SM 40:1

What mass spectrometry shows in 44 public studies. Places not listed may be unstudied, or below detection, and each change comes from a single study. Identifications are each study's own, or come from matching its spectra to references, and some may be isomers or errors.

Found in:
- blood plasma (Homo sapiens) | 10 studies
- blood serum (Homo sapiens) | 4 studies
- retina (Mus musculus) | 4 studies
- sciatic nerve (Mus musculus) | 3 studies
- blood plasma (Mus musculus) | 3 studies
- Huh-7 Lok cells (Homo sapiens) | 2 studies
- kidney (Mus musculus) | 2 studies
- liver (Mus musculus) | 2 studies
- right ventricle (Ovis aries) | 2 studies
- eggs (Aedes albopictus) | 1 study
- blood plasma (Canis lupus familiaris) | 1 study
- Huh7 cells (Homo sapiens) | 1 study
- subcutaneous adipose tissue (Homo sapiens) | 1 study
- GSC 8-11 cells (Homo sapiens) | 1 study
- pancreatic cyst fluid (Homo sapiens) | 1 study
- skeletal muscle (Homo sapiens) | 1 study
- muscle (Homo sapiens) | 1 study
- prostate (Homo sapiens) | 1 study
- umbilical cord blood plasma (Homo sapiens) | 1 study
- cord blood plasma (Homo sapiens) | 1 study
- adipose stem cells (Homo sapiens) | 1 study
- Hep3B cells (Homo sapiens) | 1 study
- A549 cells (Homo sapiens) | 1 study
- dorsal root ganglion (Mus musculus) | 1 study
- macrophages (Mus musculus) | 1 study
- skeletal muscle (Mus musculus) | 1 study
- lung airways (Mus musculus) | 1 study
- choroid/RPE (Mus musculus) | 1 study
- blood plasma (Rattus norvegicus) | 1 study
- supraspinatus muscle (Rattus norvegicus) | 1 study
- distal colon (Rattus norvegicus) | 1 study
- colon (Rattus norvegicus) | 1 study
- intestinal neoplasm (Rattus norvegicus) | 1 study

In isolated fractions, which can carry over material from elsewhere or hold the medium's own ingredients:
- blood plasma, lipoprotein fractions (Mus musculus) | 1 study

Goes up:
- high-fat diet vs control diet, at 16 weeks — blood plasma of male C57BL/6 mice — 2.3-fold (n=10)
- infarct region 3 h after ischemia/reperfusion vs sham control — left ventricle heart tissue of mice — 1.6-fold (n=6)

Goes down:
- db/db diabetic vs db/m control — blood plasma of mice — 2.2-fold (n=5)
- diet reversal to 10% fat vs continued high-fat diet, both with streptozotocin, at 24 weeks — blood plasma of male C57BL/6 mice — 2.5-fold (n=9)